**Bos taurus 26S proteasome non-ATPase regulatory subunit 13 (PSMD13)**

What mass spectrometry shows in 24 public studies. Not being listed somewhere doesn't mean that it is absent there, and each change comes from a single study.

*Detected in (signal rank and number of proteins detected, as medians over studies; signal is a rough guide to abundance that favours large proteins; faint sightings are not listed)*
submandibular gland | #440 of 3100 (1 study)
MDBK cells (Bos taurus with Caprine alphaherpesvirus 1) | #500 of 3100 (1 study)
MDBK cells | #500 of 3100 (1 study)
granulosa cells | #600 of 4100 (1 study)
anterior pituitary | #600 of 3800 (1 study)
kidney | #740 of 5200 (1 study)
arcuate nucleus | #710 of 4300 (1 study)
rumen epithelium | #680 of 3000 (1 study)
blastocyst | #590 of 2200 (2 studies, 460 to 710)
peripheral blood lymphocytes | #560 of 1900 (1 study)
testis | #960 of 4400 (1 study)
corpus luteum | #650 of 1700 (1 study)
myoblasts | #1100 of 4800 (1 study)
cumulus cells | #790 of 2100 (1 study)
8-12 cell embryo | #730 of 1600 (1 study)
endometrial epithelial cells | #810 of 1700 (1 study)
4-6 cell embryo | #840 of 1600 (1 study)
milk somatic cells | #890 of 1500 (1 study)
cerebral cortex | #850 of 1200 (1 study)
sperm | #1000 of 1700 (3 studies, 790 to 1400)
embryo | #1100 of 1700 (1 study)

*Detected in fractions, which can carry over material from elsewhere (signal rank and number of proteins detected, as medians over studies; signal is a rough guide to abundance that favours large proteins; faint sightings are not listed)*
uterine fluid, extracellular vesicles | #360 of 2100 (1 study)

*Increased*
heat inactivation after EV depletion vs heat inactivation before EV depletion [small extracellular vesicles isolated by ultracentrifugation from foetal bovine serum]: 2.2x (n=3)

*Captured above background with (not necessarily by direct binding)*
MCP21 (anti-alpha2) pull-down vs OX8 control antibody pull-down [immunoprecipitates from bovine testis]: 5.2x (n=4)
anti-alpha4s pull-down vs OX8 control antibody pull-down [immunoprecipitates from bovine testis]: 3.5x (n=4)